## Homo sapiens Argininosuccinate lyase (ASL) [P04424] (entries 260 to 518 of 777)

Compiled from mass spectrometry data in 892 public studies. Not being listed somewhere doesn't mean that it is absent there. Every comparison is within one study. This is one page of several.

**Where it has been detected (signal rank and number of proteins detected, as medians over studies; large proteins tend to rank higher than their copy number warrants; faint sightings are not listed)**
induced neurons — #2500 of 7600 (3 studies, 2400 to 4200)
DAOY cells — #2200 of 5900 (2 studies, 1800 to 2600)
U937 cells — #2100 of 5400 (6 studies, 1700 to 3100)
2-cell embryo — #2200 of 6100 (1 study)
prostate cancer cells — #2800 of 9600 (1 study)
hepatic stellate cells — #2300 of 6400 (1 study)
T cells — #1800 of 4000 (3 studies, 1800 to 3200)
LP-1 cells — #2600 of 8100 (1 study)
intermediate monocytes — #1800 of 4100 (1 study)
RC-K8 cells — #2600 of 7800 (1 study)
occipital artery — #1900 of 4200 (1 study)
epithelium overlying fibroblastic foci — #1400 of 2500 (1 study)
breast tumor — #1700 of 3700 (6 studies, 1300 to 2200)
bronchial epithelial cells (Homo sapiens with Severe acute respiratory syndrome-related coronavirus) — #2100 of 5400 (1 study)
UT-7 cells — #2200 of 5900 (1 study)
mobilized peripheral blood CD34+ cells — #2600 of 8300 (1 study)
WM239A cells — #2500 of 7200 (1 study)
bronchial epithelial cells — #2100 of 5500 (1 study)
pancreatic cancer cells — #2400 of 7000 (2 studies, 2100 to 2700)
Mast97 cells — #2700 of 8700 (1 study)
RPMI-8226 cells — #2300 of 6200 (2 studies)
22Rv1 cells — #2200 of 5600 (6 studies, 1700 to 2500)
fibroblasts (Homo sapiens with Human betaherpesvirus 5) — #2400 of 6900 (1 study)
adrenal gland — #2400 of 6900 (2 studies, 2200 to 2700)
microglia — #2500 of 7200 (1 study)
LNCaP AI cells — #2400 of 6700 (1 study)
RPTEC/TERT1 cells — #1700 of 3300 (2 studies, 1600 to 1800)
bronchial epithelial cells (Homo sapiens with Severe acute respiratory syndrome coronavirus 2) — #2200 of 5400 (1 study)
urine — #1500 of 2500 (2 studies, 1200 to 1700)
T2 cells — #2000 of 4700 (1 study)
U251 cells — #2400 of 6600 (2 studies, 2000 to 2800)
BJ-5ta cells — #2400 of 6400 (1 study)
prostate tumor orthograft (Homo sapiens with Mus musculus) — #1600 of 3000 (1 study)
skeletal muscle fibers — #1500 of 2400 (1 study)
brainstem — #1900 of 4000 (1 study)
skin fibroblasts — #1800 of 3900 (8 studies, middle half 1200 to 2200)
carotid artery — #1400 of 2200 (1 study)
MFM223 and MDA-MB-231 cells — #2500 of 6900 (1 study)
ERα-CALUX cells — #2000 of 4700 (1 study)
heart left ventricle — #2400 of 6800 (2 studies, 2300 to 2600)
bone marrow mesenchymal stromal cells — #2100 of 4800 (2 studies, 1800 to 2400)
HPAC cells — #2300 of 6100 (1 study)
BT-20 cells — #2300 of 6000 (2 studies, 1900 to 2700)
BT-549 cells — #2300 of 5900 (2 studies)
meibomian gland carcinoma cells — #1800 of 3800 (1 study)
KM12L4a cells — #2300 of 5600 (1 study)
leukemic stem/progenitor cells — #2700 of 7800 (1 study)
CD4+ CAR-T cells — #2200 of 5100 (1 study)
SiHa cells (Homo sapiens with Human papillomavirus type 16) — #1900 of 3900 (1 study)
GSC456 glioblastoma stem cells — #2500 of 7000 (1 study)
Ramos cells — #2500 of 6800 (1 study)
cytotrophoblast progenitor cells — #1600 of 2900 (1 study)
skin — #1900 of 4100 (6 studies, 1600 to 2600)
endothelial cells — #2000 of 4300 (1 study)
monocyte-derived macrophages — #2300 of 5800 (5 studies, 2000 to 3900)
paraganglioma — #1800 of 3500 (1 study)
osteosarcoma cells — #2600 of 7100 (1 study)
ovarian tumor — #2600 of 7300 (3 studies, 1900 to 2800)
HCT116 cells — #2400 of 6000 (24 studies, middle half 1900 to 2600)
HUVEC — #2500 of 6500 (5 studies, 1300 to 3100)
granulosa cells — #2000 of 4000 (4 studies, 1300 to 2400)
colon submucosa/wall — #1700 of 3000 (1 study)
HaCaT cells — #2800 of 8400 (3 studies, 2400 to 5300)
MM.1S cells — #2500 of 6400 (6 studies, 2000 to 4500)
VCaP cells — #2500 of 6300 (2 studies, 2200 to 2800)
bone marrow stromal stem cells — #1900 of 3700 (1 study)
giant cell tumor of bone cells — #2600 of 7000 (1 study)
pelvis bone marrow — #2300 of 5500 (1 study)
HBEC3-KT cells — #2100 of 4600 (1 study)
NALM-6 cells — #2800 of 8100 (1 study)
MEL202 R625G-DEG cells — #2800 of 7900 (1 study)
IMR-90 cells — #2700 of 7500 (1 study)
LPS141 cells — #2600 of 6600 (1 study)
cardiac organoids — #2300 of 5200 (2 studies, 1800 to 2800)
HaCaT cells (Homo sapiens with Human alphaherpesvirus 1) — #2400 of 5800 (1 study)
visceral adipose tissue — #1600 of 2500 (1 study)
SK-N-SH cells (Homo sapiens with Severe acute respiratory syndrome coronavirus 2) — #2200 of 4600 (1 study)
myocardium — #2500 of 6000 (1 study)
iPSC-derived microglia — #2600 of 6700 (2 studies, 950 to 4300)
iPSC-derived dopaminergic neurons — #3000 of 8800 (1 study)
glioma stem cells — #2700 of 7000 (3 studies, 1900 to 3600)
SCC13 cells — #2100 of 4400 (1 study)
K562 cells — #2600 of 6500 (16 studies, middle half 2000 to 3400)
GAMG cells — #2700 of 7000 (2 studies, 2600 to 2700)
pericytes (Homo sapiens with Human immunodeficiency virus 1 with Severe acute respiratory syndrome coronavirus 2) — #2600 of 6500 (1 study)
colon cancer cells — #2500 of 6100 (1 study)
valve interstitial cells — #2800 of 7600 (1 study)
IGROV1 cells — #2300 of 5200 (1 study)
293T cells — #2800 of 7600 (1 study)
imBMEP-A cells — #1900 of 3500 (1 study)
telencephalic organoids — #2500 of 5900 (1 study)
sperm — #2300 of 5000 (3 studies, 1600 to 3100)
KM12 cells — #2400 of 5500 (2 studies, 1100 to 3800)
HFFF2 cells — #2700 of 6700 (1 study)
SaOS-2 cells — #2700 of 7000 (1 study)
H1299 cells — #2800 of 7300 (3 studies, 1300 to 3400)
HFF-1 cells — #2800 of 7200 (2 studies, 2400 to 3100)
MNT-1 cells — #2500 of 5800 (2 studies, 2000 to 2900)
GP2d cells — #2600 of 6200 (1 study)
iPSC-derived macrophages — #2800 of 7200 (2 studies, 2700 to 2800)
mitral valve — #1800 of 3000 (1 study)
aortic smooth muscle cells — #2400 of 5300 (1 study)
pericytes (Homo sapiens with Severe acute respiratory syndrome coronavirus 2) — #2700 of 6500 (1 study)
pericytes — #2700 of 6500 (1 study)
low-grade serous ovarian carcinoma cell lines — #2400 of 5500 (1 study)
293T cells (Homo sapiens with Severe acute respiratory syndrome coronavirus 2) — #2900 of 7600 (1 study)
low-density neutrophils — #1900 of 3200 (1 study)
OPM-2 cells — #3000 of 8100 (1 study)
glioblastoma cells — #2700 of 6800 (4 studies, 1400 to 3700)
TT cells — #3000 of 8100 (1 study)
NCI-H838 cells — #1900 of 3100 (1 study)
U-87 MG cells — #2900 of 7400 (3 studies, 1700 to 3900)
MDA-MB-468 cells — #2700 of 6700 (3 studies, 2400 to 2900)
brain — #2400 of 5100 (3 studies, 2000 to 3700)
ARPE-19 cells — #2700 of 6600 (2 studies, 2100 to 3300)
SW480 cells — #2800 of 6900 (7 studies, 2400 to 3900)
hCMEC/D3 cells — #2500 of 5500 (2 studies, 1500 to 3500)
mature monocyte-derived dendritic cells (Homo sapiens with human herpesvirus 1) — #2100 of 3800 (1 study)
keratinocytes — #2100 of 4000 (5 studies, 1700 to 2300)
MCF10A cells — #2900 of 7300 (4 studies, 2300 to 3600)
Huh7 cells — #2900 of 7500 (8 studies, middle half 1500 to 3500)
U2OS cells — #2800 of 6600 (13 studies, middle half 2200 to 3000)
HFFF-TERT fibroblasts — #2800 of 6900 (2 studies, 2200 to 3500)
iPSC-derived cardioids — #2300 of 4600 (1 study)
HFFF-TERT fibroblasts (Homo sapiens with Vaccinia virus) — #2900 of 6900 (2 studies, 2200 to 3500)
coronary artery endothelial cells — #2400 of 4800 (2 studies, 1900 to 2800)
iPSC-derived astrocytes — #2800 of 6900 (3 studies, 2200 to 2900)
iPSC-derived cardiomyocytes — #2800 of 6400 (4 studies, 2200 to 3900)
LNCaP cells — #2800 of 6400 (4 studies, 2700 to 3400)
SGBS preadipocytes — #1800 of 2600 (1 study)
organotypic epidermis — #2800 of 6700 (1 study)
AML blasts — #2600 of 5800 (2 studies, 2000 to 3300)
hepatocyte-like cells — #2000 of 3300 (1 study)
HCCLM3 cells — #2700 of 5800 (1 study)
HUVEC-CS cells — #2700 of 5900 (1 study)
PL-21 cells — #2700 of 5700 (1 study)
SW48 cells — #2000 of 3400 (1 study)
NCI-H929 cells — #3200 of 8500 (1 study)
OCI-AML3 cells — #2500 of 5200 (2 studies, 1900 to 3100)
proximal tubular epithelial cells — #2800 of 6400 (1 study)
MDA-MB-231 cells — #2800 of 6400 (15 studies, middle half 1800 to 3300)
JHOC-5 cells — #2900 of 6900 (2 studies, 2700 to 3100)
PANC-1 cells — #3000 of 7200 (4 studies, 1300 to 4200)
LS174T cells — #2400 of 4700 (2 studies, 1900 to 3000)
143B cells — #2400 of 4500 (1 study)
brown adipocytes — #2000 of 3100 (1 study)
diffuse intrinsic pontine glioma cells — #2300 of 4100 (1 study)
PC-3 cells — #3000 of 6900 (5 studies, 2600 to 3100)
A431 cells — #2800 of 6200 (2 studies, 2500 to 3100)
olfactory bulb — #2000 of 3000 (2 studies, 1900 to 2100)
BxPC-3 cells — #2100 of 3400 (2 studies)
OVCAR-8 cells — #2900 of 6300 (2 studies, 2200 to 3600)
melanoma — #3100 of 7300 (3 studies, 2300 to 3100)
RKO cells — #3000 of 7100 (4 studies, 2600 to 3200)
left ventricle myocardium — #1900 of 2800 (1 study)
substantia nigra — #2600 of 5000 (2 studies, 2400 to 2800)
MEG-01 cells — #3100 of 7300 (2 studies, 2600 to 3500)
JJN-3 cells — #3300 of 8400 (1 study)
Flp-In 293 cells — #3200 of 7700 (1 study)
vertebra bone marrow — #2700 of 5400 (1 study)
MUTZ-3 cells — #2300 of 4200 (1 study)
A549-ACE2 cells (Homo sapiens with Severe acute respiratory syndrome coronavirus 2) — #2900 of 6300 (1 study)
thoracic aorta — #3000 of 6800 (1 study)
dorsolateral prefrontal cortex — #1900 of 2800 (1 study)
heart — #2200 of 3600 (2 studies, 1500 to 2800)
NBL-S cells — #2300 of 3900 (1 study)
iPSC-derived neurons — #3000 of 6900 (5 studies, 2500 to 3900)
HFFF-TERT fibroblasts (Homo sapiens with human cytomegalovirus) — #2800 of 5800 (1 study)
MDA-MB-415 cells — #2300 of 4000 (1 study)
SW620 cells — #3000 of 6800 (3 studies, 2700 to 3300)
VL-17A cells — #2900 of 6100 (1 study)
glioblastoma stem cells — #2100 of 3400 (1 study)
adipocytes — #2200 of 3700 (2 studies, 2000 to 2400)
A549 cells (Homo sapiens with Simian adenovirus Y25 with Severe acute respiratory syndrome coronavirus 2) — #2900 of 6400 (1 study)
Caki-2 cells — #2100 of 3300 (1 study)
A375 cells — #3000 of 6800 (7 studies, 2000 to 5100)
H460 cells — #3000 of 6500 (1 study)
naive pluripotent stem cells — #2400 of 4300 (1 study)
CD4+CCR6+ T cells — #2600 of 5000 (1 study)
perirhinal cortex — #2600 of 4900 (1 study)
SK-HEP-1 cells — #2200 of 3600 (1 study)
SH-SY5Y cells — #3200 of 7500 (12 studies, middle half 2300 to 4100)
monocyte-derived mature dendritic cells (Homo sapiens with Human alphaherpesvirus 1) — #2300 of 3900 (1 study)
iPS cells — #3200 of 7100 (2 studies, 2500 to 3900)
A549-ACE2 cells — #3000 of 6300 (1 study)
mature monocyte-derived dendritic cells — #2300 of 3800 (1 study)
internal thoracic artery endothelial cells — #2100 of 3000 (1 study)
MAST109 cells — #3600 of 8700 (1 study)
left ventricle — #2900 of 5600 (4 studies, 2700 to 4100)
KURAMOCHI cells — #2700 of 5100 (1 study)
monocyte-derived mature dendritic cells — #2400 of 3900 (1 study)
mature monocyte-derived dendritic cells (Homo sapiens with human herpesvirus 2) — #2400 of 3800 (1 study)
endometrium — #2400 of 4000 (1 study)
medulloblastoma — #3500 of 8200 (1 study)
cerebral organoids — #3200 of 6800 (5 studies, 2800 to 3300)
medulloblastoma tumor — #3500 of 8300 (1 study)
urothelial tumor cells — #2400 of 3700 (1 study)
LGG275 astrocytoma cells — #2900 of 5300 (1 study)
induced hepatocytes — #3000 of 5900 (1 study)
chronic lymphocytic leukemia cells — #2500 of 4000 (2 studies, 2200 to 2800)
iPSC-derived midbrain progenitor cells — #3200 of 6700 (1 study)
skeletal muscle — #2600 of 4400 (2 studies, 2400 to 2800)
monocytes — #2500 of 3900 (1 study)
A549 cells — #3400 of 7200 (17 studies, middle half 3000 to 3900)
CaOV3 cells — #2800 of 5000 (1 study)
induced pluripotent stem cells — #3500 of 7800 (13 studies, middle half 3000 to 4200)
left atrium — #2900 of 5300 (1 study)
iPSC-derived myoblasts — #3000 of 5700 (1 study)
entorhinal cortex — #2800 of 4800 (1 study)
bone marrow mesenchymal progenitor cells — #2400 of 3500 (1 study)
MD55A3 cells — #3500 of 7700 (1 study)
HFFF2 cells (Homo sapiens with Human betaherpesvirus 5) — #3300 of 6800 (1 study)
ML-2 cells — #3100 of 5800 (1 study)
EA.hy926 cells — #3600 of 7900 (2 studies, 3400 to 3700)
urinary bladder — #2700 of 4600 (1 study)
Merkel cell carcinoma xenograft tumor (Homo sapiens with Mus musculus) — #4200 of 11000 (1 study)
hippocampus — #2800 of 4700 (2 studies, 2500 to 3000)
bile duct — #2800 of 4600 (1 study)
HT-1080 cells — #3300 of 6600 (4 studies, 880 to 4200)
CuFi-5 cells — #2500 of 3700 (1 study)
NCI-H660 cells — #4000 of 9500 (1 study)
MV4-11 cells — #3500 of 7400 (3 studies, 3400 to 4400)
trophoblast stem cells — #3000 of 5200 (2 studies, 2400 to 3600)
white matter — #3000 of 5200 (2 studies, 2000 to 4000)
astrocytes — #2900 of 4800 (2 studies, 2000 to 3700)
monocyte-derived mature dendritic cells (Homo sapiens with Human alphaherpesvirus 2) — #2600 of 3900 (1 study)
craniopharyngioma — #3000 of 5300 (1 study)
Ishikawa cells — #3000 of 5400 (2 studies, 2600 to 3500)
451Lu cells — #2600 of 4000 (1 study)
skin tumor — #3400 of 6500 (1 study)
umbilical vein endothelial cells — #3200 of 5900 (3 studies, 2400 to 3400)
SUM159PT cells — #3100 of 5600 (5 studies, 2400 to 3600)
PLB-985 cells — #3200 of 5900 (1 study)
HMC3 cells — #3800 of 8200 (1 study)
MDA-MB-231-LM2 cells — #3200 of 5600 (1 study)
A375R cells — #3200 of 5600 (1 study)
embryonic stem cells — #4000 of 9000 (3 studies, 3100 to 4100)
iPSC-derived neuronal cells — #3700 of 7600 (1 study)
CA1 region of hippocampus — #3100 of 5300 (1 study)
right atrium — #3100 of 5300 (1 study)
SIG-M5 cells — #3300 of 5800 (1 study)
carotid atherosclerotic plaque — #2900 of 4400 (1 study)
OVSAHO cells — #3000 of 5000 (1 study)
iPSC-derived endothelial cells — #3500 of 6700 (1 study)
AGS cells — #3200 of 5300 (3 studies, 2700 to 3400)
mammary xenograft tumor (Homo sapiens with Mus musculus) — #3900 of 8100 (1 study)
KMS-34 cells — #3000 of 4700 (1 study)
cerebral cortex — #3300 of 5600 (3 studies, 2500 to 3300)
CD34+ hematopoietic stem/progenitor cells — #3700 of 7000 (1 study)
NCI-H1568 cells — #3700 of 7200 (1 study)
peripheral blood leukocytes — #2800 of 4100 (1 study)
THP-1 cells — #3500 of 6100 (9 studies, middle half 3100 to 4100)
pluripotent stem cells — #3400 of 5600 (1 study)
NCI-H292 cells — #3500 of 6000 (1 study)
tumor-associated macrophages — #3100 of 4700 (2 studies, 1800 to 4400)
T24 cells — #4000 of 7700 (2 studies, 3700 to 4300)
neural progenitor cells — #3900 of 7500 (2 studies, 3300 to 4500)
ME-1 cells — #3500 of 5800 (1 study)
acute myeloid leukemia cells — #3000 of 4300 (1 study)